**FRMD3, FERM domain containing 3 in Sus scrofa [ENSSSCP00000011691.4]**

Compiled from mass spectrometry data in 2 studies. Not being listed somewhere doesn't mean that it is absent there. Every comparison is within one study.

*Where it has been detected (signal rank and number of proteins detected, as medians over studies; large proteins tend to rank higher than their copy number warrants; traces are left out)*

• skeletal muscle  no. 990 of 3000 (1 study)
• longissimus dorsi muscle  no. 3200 of 5100 (1 study)

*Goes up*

• longissimus dorsi muscle of large-body Lijiang pigs; 6 months vs 0 months old, large-body Lijiang pigs: 3x (n=3)
• longissimus dorsi muscle of small-body Lijiang pigs; 6 months vs 0 months old, small-body Lijiang pigs: 2.9x (n=3)